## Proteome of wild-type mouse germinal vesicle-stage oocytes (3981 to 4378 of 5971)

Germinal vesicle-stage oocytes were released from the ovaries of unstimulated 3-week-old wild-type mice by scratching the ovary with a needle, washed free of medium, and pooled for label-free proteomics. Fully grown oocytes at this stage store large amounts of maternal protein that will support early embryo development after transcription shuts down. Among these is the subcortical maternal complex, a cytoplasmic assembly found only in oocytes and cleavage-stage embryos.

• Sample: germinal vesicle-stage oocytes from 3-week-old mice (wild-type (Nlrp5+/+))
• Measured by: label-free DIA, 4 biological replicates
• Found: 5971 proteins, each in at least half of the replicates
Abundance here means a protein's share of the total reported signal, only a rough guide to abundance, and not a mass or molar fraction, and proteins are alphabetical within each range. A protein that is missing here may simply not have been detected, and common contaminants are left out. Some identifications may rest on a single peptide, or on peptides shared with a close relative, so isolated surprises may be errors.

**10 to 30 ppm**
• Abca2
• Acin1
• Acox1
• Acp5
• Actr1b
• Adck1
• Add2
• Afmid
• Agfg2
• Agrn
• Agtrap
• Aldh18a1
• Aldh1b1
• Aldoc
• Alg9
• Alms1
• Amot
• Arfgap1
• Arfgef2
• Arhgap31
• Arhgap35
• Arl6ip5
• Arrb2
• Arsb
• Arxes1/Arxes2
• As3mt
• Atg14
• Atm
• Atp13a3
• Atp6v0a4
• Atxn2
• Aven
• B3glct
• Bag5
• Bet1l
• Brd4
• Brme1
• Bysl
• C1qc
• Ca14
• Ca8
• Camkmt
• Camlg
• Capn2
• Cask
• Ccdc134
• Ccdc50
• Ccdc73
• Ccdc92
• Cd200
• Cdkl5
• Cenpp
• Cenpq
• Cep135
• Cep41
• Cers6
• Cfap20
• Cfh
• Chaf1a
• Chchd4
• Chek2
• Cibar1
• Cnot6l
• Cnot7
• Cnp
• Cnpy3
• Commd10
• Commd3
• Cox15
• Cr1l
• Crabp1
• Crat
• Cryzl1
• Ctc1
• Ctnna2
• Cul9
• Cyld
• Daam1
• Dalrd3
• Dars2
• Dcbld2
• Dctpp1
• Ddx50
• Dennd3
• Dgkh
• Dhx30
• Dipk1a
• Dlg5
• Dnttip2
• Dpf2
• Dph2
• Dph7
• Dpy19l1
• Dse
• Dusp7
• Echdc3
• Ecsit
• Eef1akmt4-Ece2/Eef1akmt4
• Egfr
• Elp6
• Emc7
• ENSEMBL:ENSBTAP00000013050
• Eppk1
• Eps8l3
• Ergic2
• Evl
• Evpl
• Exoc8
• Exosc4
• Ezhip
• Fam117b
• Fam118b
• Fam120c
• Fam193a
• Fam210b
• Farp2
• Fastk
• Fbxl15
• Fbxw8
• Fignl1
• Fmn2
• Fn1
• Gadd45gip1
• Galk2
• Gatad2b
• Gatm
• Gcnt4
• Gga2
• Gigyf1
• Git2
• Glce
• Gnrh1
• Gphn
• Gpm6b
• Gpn1
• Gsdme
• Gtf2f2
• Gtf2h4
• Gtf2i
• Gtpbp8
• Gusb
• Hace1
• Haus2
• Heatr3
• Hells
• Hp1bp3
• Hs1bp3
• Hsd11b2
• Hsd17b11
• Hspa12a
• Impdh1
• Iqcb1
• Izumo1r
• Jtb
• Katnal1
• Kdelr1
• Kiaa1671
• Kifbp
• Klhdc3
• Klhl3
• Kyat1
• Lama1
• Lama2
• Lig3
• Limk2
• Lin7c
• Lmbr1l/Lmbr1
• Lpcat4
• Lrrc58
• Lrrc8a
• Lsg1
• Luc7l
• Luc7l3
• Lyar
• Lyst
• Lzic
• Man1b1
• Map7d2
• Mapk8ip3
• Mbtd1
• Mfsd10
• Mib2
• Mien1
• Mix23
• Mlh1
• Mon1a
• Mpo
• Mpp1
• Mroh7
• Mrpl28
• Mrpl39
• Mrpl40
• Mrpl45
• Mrps2
• Mrrf
• Mrs2
• mt-Nd2
• Mtch2
• Mtfr2
• Mthfd2
• Mthfr
• Mtpn
• Myh7
• Myrip
• Nat14
• Ndfip2
• Ndufs5
• Ndufs6
• Nek3
• Nherf2
• Nid1
• Nop2
• Npc2
• Npl
• Nptx2
• Nqo2
• Nup210
• Oosp2
• Padi2
• Pak1ip1
• Pak4
• Parp12
• Parp16
• Pask
• Pcid2
• Pdss1
• Pfdn6
• Pga5
• Pgrmc1
• Phlpp2
• Phospho2
• Pick1
• Pik3cg
• Pip5k1c
• Plbd1
• Plbd2
• Plekha7
• Plpbp
• Plscr1
• Plxna2
• Poglut1
• Polb
• Poldip3
• Ppef1
• Ppp1r12c
• Ppp1r13l
• Ppp2ca
• Ppp3ca
• Prex1
• Prim2
• Prkd2
• Prps2
• Prpsap1
• Ptcd3
• Ptp4a2
• Pwp1
• Pygm
• Q9CYI0 (Protein Njmu-R1)
• Qtrt1
• Rab25
• Rab34
• Ralb
• Ralgapb
• Rapgef2
• Rapgefl1
• Rbbp8
• Rbck1
• Rbfox2
• Rbm15
• Rest
• Rfng
• Rfx2
• Rgs10
• Rgs12
• Ric1
• Rimoc1
• Ripor2
• Rln3
• Rnf34
• Rpgr
• Rsl1d1
• Sacs
• Sap25
• Sar1b
• Satb1
• Sco2
• Sdc1
• Sdhd
• Sdr9c7
• Sec14l2
• Senp6
• Sephs2
• Septin3
• Serpinb2
• Setd2
• Sgsm2
• Shoc2
• Shroom4
• Sidt2
• Skap2
• Slc25a12
• Slc25a17
• Slc25a22
• Slc27a2
• Slc30a1
• Slc35e1
• Slc38a10
• Slc39a6
• Slc4a2
• Slco3a1
• Smarca4
• Smim7
• Snx30
• Sorcs2
• Spata2
• Spdl1
• Spg21
• Spint1
• Sqor
• Srp14
• Srpk2
• Stam
• Stard3
• Stx3
• Sumf2
• Synrg
• Taf5l
• Tbc1d14
• Tbc1d22a
• Tbc1d23
• Tbc1d5
• Tbce
• Tbp/Tbpl2
• Tefm
• Tent5c
• Terf1
• Thumpd1
• Tiam1
• Timeless
• Tm7sf2
• Tmem167a
• Tmem169
• Tmem184b
• Tmem230
• Tmem9
• Tmem97
• Tmem9b
• Tmx2
• Tmx3
• Toe1
• Topbp1
• Tp53rkb
• Trim12a
• Trim24
• Trim26
• Trmt44
• Trpv3
• Tsc22d4
• Tspan31
• Ttc33
• Tti1
• Tubgcp4
• Tulp4
• Txndc15
• Txnl4a
• Uaca
• Ube2r2
• Ube2v1
• Ubl7
• Ubr7
• Ubxn2b
• Ubxn7
• Ugcg
• Ush2A
• Vill
• Vma22
• Vps26b
• Vps54
• Vti1a
• Wapl
• Wbp11
• Wdr3
• Wdr4
• Wdr41
• Wipf2
• Wwox
• Xpnpep3
• Yap1
• Yipf5
• Zcchc2
• Zcchc8
• Zdhhc13
• Zfand1
• Zfyve1
• Zfyve16
• Znf326
• Znf367
• Zup1